## Sus scrofa ECM1 (Extracellular matrix protein 1)

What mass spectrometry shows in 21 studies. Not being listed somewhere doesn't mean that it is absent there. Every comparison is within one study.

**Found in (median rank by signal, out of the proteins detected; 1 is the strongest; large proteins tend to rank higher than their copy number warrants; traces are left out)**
• blood plasma — #120 of 1000 (1 study)
• cerebrospinal fluid — #190 of 740 (1 study)
• blood serum — #150 of 320 (1 study)
• lung — #950 of 4600 (1 study)
• ileum — #1100 of 3300 (1 study)
• lung — #1700 of 6100 (1 study)
• breast — #1100 of 2200 (1 study)
• right atrium — #1700 of 5200 (1 study)
• endometrium — #2000 of 5100 (1 study)
• liver — #2200 of 5600 (1 study)
• fermented sausage (Sus scrofa with Lactococcus lactis) — #1300 of 1900 (1 study)
• artery — #1400 of 2100 (1 study)
• left atrium — #2100 of 5200 (1 study)
• right ventricle — #2200 of 5000 (1 study)
• left ventricle — #2200 of 5000 (1 study)
• lung upper lobe — #1800 of 2900 (1 study)
• skeletal muscle — #1900 of 3000 (1 study)
• longissimus dorsi muscle — #2600 of 5100 (1 study)
• lung lower lobe — #2100 of 3200 (1 study)
• pancreas — #3400 of 6500 (2 studies, 2900 to 3800)
• pancreatic ductal organoids — #5800 of 8300 (1 study)

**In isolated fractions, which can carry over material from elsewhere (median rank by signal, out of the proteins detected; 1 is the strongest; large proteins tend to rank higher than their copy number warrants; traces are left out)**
• blood plasma, depleted of abundant proteins — #130 of 1100 (1 study)
• heart, extracellular matrix — #96 of 530 (1 study)
• small intestine, decellularized extracellular matrix — #130 of 730 (1 study)
• stomach, decellularized extracellular matrix — #140 of 660 (1 study)
• breast, decellularized extracellular matrix — #320 of 1300 (1 study)

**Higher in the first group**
• saliva of weaned male Large White piglets | meningitis caused by Streptococcus suis vs healthy | 1.4× (n=10)